Title: Leu-Met

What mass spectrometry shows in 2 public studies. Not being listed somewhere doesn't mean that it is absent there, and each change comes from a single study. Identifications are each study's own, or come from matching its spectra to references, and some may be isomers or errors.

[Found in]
* A549 cells (Homo sapiens) — 1 study
* A549 cells (Homo sapiens with Rickettsia parkeri) — 1 study
* cecal contents (Mus musculus) — 1 study
* cecal contents (Mus musculus with Eggerthella lenta) — 1 study
* large intestine contents (Mus musculus) — 1 study
* large intestine contents (Mus musculus with Eggerthella lenta) — 1 study
* small intestine contents (Mus musculus) — 1 study
* small intestine contents (Mus musculus with Eggerthella lenta) — 1 study